**Pleurotus ostreatus PLEOSDRAFT_1090482 (PKS_ER domain-containing protein)**

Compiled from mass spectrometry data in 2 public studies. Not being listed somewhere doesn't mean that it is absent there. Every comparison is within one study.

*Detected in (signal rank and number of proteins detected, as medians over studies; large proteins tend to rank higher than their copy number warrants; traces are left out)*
• cultured cells: rank 580 of 3500 (2 studies)

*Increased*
• xylose only vs glucose only as carbon source, in Pleurotus ostreatus mycelium grown in submerged culture: 2.4-fold (n=2)
• 30% glucose/70% xylose vs glucose only as carbon source, in Pleurotus ostreatus mycelium grown in submerged culture: 1.5-fold (n=2)